== Macaca mulatta OPA1 (Dynamin-like GTPase OPA1, mitochondrial) ==

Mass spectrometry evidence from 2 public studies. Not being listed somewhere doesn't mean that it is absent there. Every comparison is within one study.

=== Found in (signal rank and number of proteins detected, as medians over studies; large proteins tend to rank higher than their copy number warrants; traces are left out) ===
  frontal pole	no. 520 of 6000 (1 study)
  superior temporal gyrus	no. 560 of 6000 (1 study)
  supramarginal gyrus	no. 610 of 6200 (1 study)
  femoral vein	no. 460 of 3300 (1 study)
  hippocampus	no. 700 of 5800 (1 study)
  hypothalamus	no. 740 of 6100 (1 study)
  heart	no. 540 of 3300 (1 study)
  pituitary gland	no. 1400 of 7200 (1 study)
  kidney	no. 1400 of 5900 (1 study)
  entorhinal cortex	no. 690 of 1300 (1 study)
  dorsolateral prefrontal cortex	no. 660 of 1100 (1 study)
  fallopian tube	no. 1600 of 6400 (1 study)
  liver	no. 1500 of 4900 (1 study)
  aortic arch	no. 1500 of 4800 (1 study)
  adrenal gland	no. 1900 of 7100 (1 study)
  duodenum	no. 1800 of 5900 (1 study)
  spleen	no. 1900 of 6400 (1 study)
  skeletal muscle	no. 1100 of 2000 (1 study)
  ileocecum	no. 1900 of 5300 (1 study)
  femoral artery	no. 1700 of 3500 (1 study)
  pancreas	no. 2100 of 5300 (1 study)
  cecum	no. 2400 of 6500 (1 study)
  stomach	no. 2500 of 6600 (1 study)
  carotid artery	no. 2100 of 4500 (1 study)
  thymus	no. 2700 of 6800 (1 study)
  thyroid gland	no. 2500 of 5000 (1 study)
  skin of back	no. 2600 of 5300 (1 study)
  lung	no. 2900 of 6200 (1 study)
  ovary	no. 2700 of 4400 (1 study)
  uterus	no. 3200 of 4800 (1 study)